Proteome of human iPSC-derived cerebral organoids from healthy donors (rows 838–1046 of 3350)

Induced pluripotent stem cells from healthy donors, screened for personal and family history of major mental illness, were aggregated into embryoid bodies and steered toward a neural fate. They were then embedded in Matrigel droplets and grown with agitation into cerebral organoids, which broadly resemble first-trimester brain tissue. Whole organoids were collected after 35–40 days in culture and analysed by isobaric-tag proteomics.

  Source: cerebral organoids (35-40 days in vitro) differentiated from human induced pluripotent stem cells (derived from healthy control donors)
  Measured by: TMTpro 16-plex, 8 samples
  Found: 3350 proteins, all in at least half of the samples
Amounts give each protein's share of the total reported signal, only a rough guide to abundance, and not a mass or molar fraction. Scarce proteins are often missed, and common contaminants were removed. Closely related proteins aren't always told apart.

NOP58 (Nucleolar protein 58): 0.026%; CTPS1 (CTP synthase 1): 0.026%; SORD (Sorbitol dehydrogenase): 0.026%; HGS (Hepatocyte growth factor-regulated tyrosine kinase substrate): 0.026%; DNAJA2 (DnaJ homolog subfamily A member 2): 0.025%; PSMD4/PIPSL (26S proteasome non-ATPase regulatory subunit 4): 0.025%; DNM1L (Dynamin-1-like protein): 0.025%; SCFD1 (Sec1 family domain-containing protein 1): 0.025%; MTPN (Myotrophin): 0.025%; THYN1 (Thymocyte nuclear protein 1): 0.025%.
TXNDC12 (Thioredoxin domain-containing protein 12): 0.025%; IK (Protein Red): 0.025%; CARM1 (Histone-arginine methyltransferase CARM1): 0.025%; RBM12 (RNA-binding protein 12): 0.025%; CLIC4 (Chloride intracellular channel protein 4): 0.025%; CPSF6 (Cleavage and polyadenylation specificity factor subunit 6): 0.025%; MSMO1 (Methylsterol monooxygenase 1): 0.025%; PGRMC2 (Membrane-associated progesterone receptor component 2): 0.025%; CAD (Multifunctional protein CAD): 0.025%; ARF5 (ADP-ribosylation factor 5): 0.025%.
CTSC (Dipeptidyl peptidase 1): 0.025%; BRK1 (Protein BRICK1): 0.025%; MPST (3-mercaptopyruvate sulfurtransferase): 0.025%; PSMB4 (Proteasome subunit beta type-4): 0.025%; UQCRC1 (Cytochrome b-c1 complex subunit 1, mitochondrial): 0.025%; HEXB (Beta-hexosaminidase subunit beta): 0.025%; PITPNA (Phosphatidylinositol transfer protein alpha isoform): 0.025%; PREP (Prolyl endopeptidase): 0.025%; CORO1B (Coronin-1B): 0.025%; PRMT1 (Protein arginine N-methyltransferase 1): 0.025%.
PRPF6 (Pre-mRNA-processing factor 6): 0.025%; PSMC2 (26S proteasome regulatory subunit 7): 0.024%; ABCE1 (ATP-binding cassette sub-family E member 1): 0.024%; EIF4G2 (Eukaryotic translation initiation factor 4 gamma 2): 0.024%; COX4I1 (Cytochrome c oxidase subunit 4 isoform 1, mitochondrial): 0.024%; ACADM (Medium-chain specific acyl-CoA dehydrogenase, mitochondrial): 0.024%; NSF (Vesicle-fusing ATPase): 0.024%; CSDE1 (Cold shock domain-containing protein E1): 0.024%; BCLAF1 (Bcl-2-associated transcription factor 1): 0.024%; DPP3 (Dipeptidyl peptidase 3): 0.024%.
EWSR1 (RNA-binding protein EWS): 0.024%; TMX1 (Thioredoxin-related transmembrane protein 1): 0.024%; RTRAF (RNA transcription, translation and transport factor protein): 0.024%; MYG1 (MYG1 exonuclease): 0.024%; BLMH (Bleomycin hydrolase): 0.024%; ATP1A3/ATP4A (Sodium/potassium-transporting ATPase subunit alpha-3): 0.024%; RAE1 (mRNA export factor RAE1): 0.024%; GLRX3 (Glutaredoxin-3): 0.024%; GATM (Glycine amidinotransferase, mitochondrial): 0.023%; UBA3 (NEDD8-activating enzyme E1 catalytic subunit): 0.023%.
CLIP1 (CAP-Gly domain-containing linker protein 1): 0.023%, detected in 5 of 8; POGZ (Pogo transposable element with ZNF domain): 0.023%; CBX3 (Chromobox protein homolog 3): 0.023%; MAP2K6/MAP2K3 (Dual specificity mitogen-activated protein kinase kinase 6): 0.023%; NUP93 (Nuclear pore complex protein Nup93): 0.023%; CHTOP (Chromatin target of PRMT1 protein): 0.023%; XPNPEP1 (Xaa-Pro aminopeptidase 1): 0.023%; SEC24D (Protein transport protein Sec24D): 0.023%; VARS1 (Valine--tRNA ligase): 0.023%; MFGE8 (Lactadherin): 0.023%.
PDGFRB (Platelet-derived growth factor receptor beta): 0.023%; HACD3 (Very-long-chain (3R)-3-hydroxyacyl-CoA dehydratase 3): 0.023%; FXR1 (RNA-binding protein FXR1): 0.023%; ACAA2 (3-ketoacyl-CoA thiolase, mitochondrial): 0.023%; RECQL (ATP-dependent DNA helicase Q1): 0.023%; LUC7L3 (Luc7-like protein 3): 0.023%; ECI2 (Enoyl-CoA delta isomerase 2): 0.023%; LTA4H (Leukotriene A-4 hydrolase): 0.023%; P4HA2 (Prolyl 4-hydroxylase subunit alpha-2): 0.023%; FBN1 (Fibrillin-1): 0.023%.
AP1G1 (AP-1 complex subunit gamma-1): 0.023%; PCBP2 (Poly(rC)-binding protein 2): 0.023%; TXNL1 (Thioredoxin-like protein 1): 0.023%; GNPDA1/GNPDA2 (Glucosamine-6-phosphate deaminase 1): 0.023%; DDX19A/DDX19B (ATP-dependent RNA helicase DDX19A): 0.023%; TST (Thiosulfate sulfurtransferase): 0.023%; EMILIN1 (EMILIN-1): 0.022%; P3H1 (Prolyl 3-hydroxylase 1): 0.022%; USP7 (Ubiquitin carboxyl-terminal hydrolase 7): 0.022%; SLC25A5/SLC25A31 (ADP/ATP translocase 2): 0.022%.
SH3GL1/SH3GL2 (Endophilin-A2): 0.022%; CAPRIN1 (Caprin-1): 0.022%; ATP5ME (ATP synthase F(0) complex subunit e, mitochondrial): 0.022%; LYPLA1 (Acyl-protein thioesterase 1): 0.022%; FUBP3 (Far upstream element-binding protein 3): 0.022%; PGM3 (Phosphoacetylglucosamine mutase): 0.022%; ATXN10 (Ataxin-10): 0.022%; EPB41L2 (Band 4.1-like protein 2): 0.022%; COL6A2 (Collagen alpha-2(VI) chain): 0.022%; DHCR7 (7-dehydrocholesterol reductase): 0.022%.
FABP7 (Fatty acid-binding protein, brain): 0.021%; SLC2A1 (Solute carrier family 2, facilitated glucose transporter member 1): 0.021%; XPO7 (Exportin-7): 0.021%; TP53BP1 (TP53-binding protein 1): 0.021%; ECPAS (Proteasome adapter and scaffold protein ECM29): 0.021%; CISD1 (CDGSH iron-sulfur domain-containing protein 1): 0.021%; NAA15/NAA16 (N-alpha-acetyltransferase 15, NatA auxiliary subunit): 0.021%; GGCT (Gamma-glutamylcyclotransferase): 0.021%; CBR1/CBR3 (Carbonyl reductase [NADPH] 1): 0.021%; UQCRB (Cytochrome b-c1 complex subunit 7): 0.021%.
HMGCL/HMGCLL1 (Hydroxymethylglutaryl-CoA lyase, mitochondrial): 0.021%; RPL37A/RPL37AP8 (Large ribosomal subunit protein eL43): 0.021%; TFRC/TFR2 (Transferrin receptor protein 1): 0.021%; SMARCC2 (SWI/SNF complex subunit SMARCC2): 0.021%; TCEA1 (Transcription elongation factor A protein 1): 0.021%; BUB3 (Mitotic checkpoint protein BUB3): 0.021%; EBP (3-beta-hydroxysteroid-Delta(8),Delta(7)-isomerase): 0.021%; COX5B (Cytochrome c oxidase subunit 5B, mitochondrial): 0.021%; CLTB (Clathrin light chain B): 0.021%; OLFML3 (Olfactomedin-like protein 3): 0.021%.
SUMO2/SUMO4/SUMO3 (Small ubiquitin-related modifier 2): 0.021%; GRB2 (Growth factor receptor-bound protein 2): 0.021%; LSM14A (Protein LSM14 homolog A): 0.021%; PGLS (6-phosphogluconolactonase): 0.021%; CAPN2 (Calpain-2 catalytic subunit): 0.021%; SNRPF (Small nuclear ribonucleoprotein F): 0.021%; VTA1 (Vacuolar protein sorting-associated protein VTA1 homolog): 0.021%; MTA2 (Metastasis-associated protein MTA2): 0.021%; PPP1R7 (Protein phosphatase 1 regulatory subunit 7): 0.021%; STOML2 (Stomatin-like protein 2, mitochondrial): 0.021%.
CDK1 (Cyclin-dependent kinase 1): 0.021%; CYB5R3 (NADH-cytochrome b5 reductase 3): 0.021%; CDC42/RHOQ (Cell division control protein 42 homolog): 0.021%; LANCL1 (Glutathione S-transferase LANCL1): 0.02%; RPS27L/RPS27 (Ribosomal protein eS27-like): 0.02%; CRKL (Crk-like protein): 0.02%; NDUFAB1 (Acyl carrier protein, mitochondrial): 0.02%; ZNF207 (BUB3-interacting and GLEBS motif-containing protein ZNF207): 0.02%; G3BP1 (Ras GTPase-activating protein-binding protein 1): 0.02%; ACOT7/ACOT7L (Cytosolic acyl coenzyme A thioester hydrolase): 0.02%.
LAMB2 (Laminin subunit beta-2): 0.02%; BIN1 (Myc box-dependent-interacting protein 1): 0.02%; SUCLA2 (Succinate--CoA ligase [ADP-forming] subunit beta, mitochondrial): 0.02%; CISD2 (CDGSH iron-sulfur domain-containing protein 2): 0.02%; PCNP (PEST proteolytic signal-containing nuclear protein): 0.02%; SOD2 (Superoxide dismutase [Mn], mitochondrial): 0.02%; RAB8A (Ras-related protein Rab-8A): 0.02%; SRRM2 (Serine/arginine repetitive matrix protein 2): 0.02%; HDGFL3 (Hepatoma-derived growth factor-related protein 3): 0.02%; PLOD2 (Procollagen-lysine,2-oxoglutarate 5-dioxygenase 2): 0.02%.
VBP1 (Prefoldin subunit 3): 0.02%; IST1 (IST1 homolog): 0.02%; RBP2 (Retinol-binding protein 2): 0.02%; PPID (Peptidyl-prolyl cis-trans isomerase D): 0.02%; GSR (Glutathione reductase, mitochondrial): 0.02%; ANXA1 (Annexin A1): 0.02%; PSMB1 (Proteasome subunit beta type-1): 0.02%; SON (Protein SON): 0.02%; TFG (Protein TFG): 0.02%; PRPF40A (Pre-mRNA-processing factor 40 homolog A): 0.02%.
SSR4 (Translocon-associated protein subunit delta): 0.02%; NAP1L4 (Nucleosome assembly protein 1-like 4): 0.02%; ZRANB2 (Zinc finger Ran-binding domain-containing protein 2): 0.02%; COL4A2 (Collagen alpha-2(IV) chain): 0.02%; CNOT1 (CCR4-NOT transcription complex subunit 1): 0.019%; SLC25A13 (Electrogenic aspartate/glutamate antiporter SLC25A13, mitochondrial): 0.019%; PSMD14 (26S proteasome non-ATPase regulatory subunit 14): 0.019%; SCARB2 (Lysosome membrane protein 2): 0.019%; CXADR (Coxsackievirus and adenovirus receptor): 0.019%; UQCRFS1/UQCRFS1P1 (Cytochrome b-c1 complex subunit Rieske, mitochondrial): 0.019%.
ABCF1 (ATP-binding cassette sub-family F member 1): 0.019%; IPO7/IPO8 (Importin-7): 0.019%; SH3PXD2B/SH3PXD2A (SH3 and PX domain-containing protein 2B): 0.019%; EFNB1 (Ephrin-B1): 0.019%; ELAVL4/ELAVL2 (ELAV-like protein 4): 0.019%; EIF3F (Eukaryotic translation initiation factor 3 subunit F): 0.019%; MYH8/MYH1/MYH2 (Myosin-8): 0.019%; AP3D1 (AP-3 complex subunit delta-1): 0.019%; ETFA (Electron transfer flavoprotein subunit alpha, mitochondrial): 0.019%; ARHGAP5 (Rho GTPase-activating protein 5): 0.019%.
SCP2 (Sterol carrier protein 2): 0.019%; CTBP1 (C-terminal-binding protein 1): 0.019%; NUDT4 (Diphosphoinositol polyphosphate phosphohydrolase 2): 0.019%; BSG (Basigin): 0.019%; PHF5A (PHD finger-like domain-containing protein 5A): 0.019%; CDC5L (Cell division cycle 5-like protein): 0.019%; GPC1 (Glypican-1): 0.019%; MOB1A/MOB1B (MOB kinase activator 1A): 0.019%; UBE2M (NEDD8-conjugating enzyme Ubc12): 0.019%; COL5A1 (Collagen alpha-1(V) chain): 0.019%.
BAX (Apoptosis regulator BAX): 0.018%; ARL8B/ARL8A (ADP-ribosylation factor-like protein 8B): 0.018%; HMGCS1 (Hydroxymethylglutaryl-CoA synthase, cytoplasmic): 0.018%; MYL11 (Myosin regulatory light chain 11): 0.018%, detected in 5 of 8; ACSF2 (Medium-chain acyl-CoA ligase ACSF2, mitochondrial): 0.018%; U2AF2 (Splicing factor U2AF 65 kDa subunit): 0.018%; DDX46 (Probable ATP-dependent RNA helicase DDX46): 0.018%; ADD3 (Gamma-adducin): 0.018%; AIMP2 (Aminoacyl tRNA synthase complex-interacting multifunctional protein 2): 0.018%; RAD50 (DNA repair protein RAD50): 0.018%.
RBX1 (E3 ubiquitin-protein ligase RBX1): 0.018%; KPNA4 (Importin subunit alpha-3): 0.018%; RALGAPA1 (Ral GTPase-activating protein subunit alpha-1): 0.018%; PSMD9 (26S proteasome non-ATPase regulatory subunit 9): 0.018%; NSDHL (Sterol-4-alpha-carboxylate 3-dehydrogenase, decarboxylating): 0.018%; EDC4 (Enhancer of mRNA-decapping protein 4): 0.018%; PFAS (Phosphoribosylformylglycinamidine synthase): 0.018%; PNN (Pinin): 0.018%; PRPSAP2 (Phosphoribosyl pyrophosphate synthase-associated protein 2): 0.018%; ETF1 (Eukaryotic peptide chain release factor subunit 1): 0.018%.
PPP3CA/PPP3CC (Protein phosphatase 3 catalytic subunit alpha): 0.018%; PSMB6 (Proteasome subunit beta type-6): 0.018%; EIF2S3/EIF2S3B (Eukaryotic translation initiation factor 2 subunit 3): 0.018%; LSM4 (U6 snRNA-associated Sm-like protein LSm4): 0.018%; AK3 (GTP:AMP phosphotransferase AK3, mitochondrial): 0.018%; PIN1 (Peptidyl-prolyl cis-trans isomerase NIMA-interacting 1): 0.018%; GGH (Gamma-glutamyl hydrolase): 0.018%; MYDGF (Myeloid-derived growth factor): 0.018%; AK4 (Adenylate kinase 4, mitochondrial): 0.018%.